Polymeric immunoglobulin receptor (PIGR), Bos taurus

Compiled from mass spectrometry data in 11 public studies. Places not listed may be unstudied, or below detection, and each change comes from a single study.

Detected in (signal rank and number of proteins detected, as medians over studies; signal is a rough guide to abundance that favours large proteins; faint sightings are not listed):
Brie cheese (microbial community with Bos taurus) | rank 6 of 1400 (1 study)
cottage cheese (microbial community with Bos taurus) | rank 10 of 700 (1 study)
milk (Bos mutus with Bos taurus) | rank 8 of 410 (1 study)
yogurt (microbial community with Bos taurus) | rank 11 of 580 (1 study)
milk | rank 11 of 400 (3 studies, 9 to 23)
kefir (microbial community with Bos taurus) | rank 11 of 390 (1 study)
sour cream (microbial community with Bos taurus) | rank 15 of 400 (1 study)
milk somatic cells | rank 38 of 1500 (1 study)
submandibular gland | rank 1300 of 3100 (1 study)
kidney | rank 2200 of 5200 (1 study)

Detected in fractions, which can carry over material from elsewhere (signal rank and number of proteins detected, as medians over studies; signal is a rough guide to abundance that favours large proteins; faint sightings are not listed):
infant formula, extracellular vesicles | rank 13 of 480 (1 study)
uterine fluid, extracellular vesicles | rank 68 of 1600 (2 studies, 29 to 110)
milk, extracellular vesicles | rank 50 of 500 (2 studies, 23 to 78)

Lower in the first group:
heat inactivation after EV depletion vs no heat inactivation [small extracellular vesicles isolated by ultracentrifugation from foetal bovine serum]: 6.8x (n=3)
heat inactivation after EV depletion vs heat inactivation before EV depletion [small extracellular vesicles isolated by ultracentrifugation from foetal bovine serum]: 3.1x (n=3)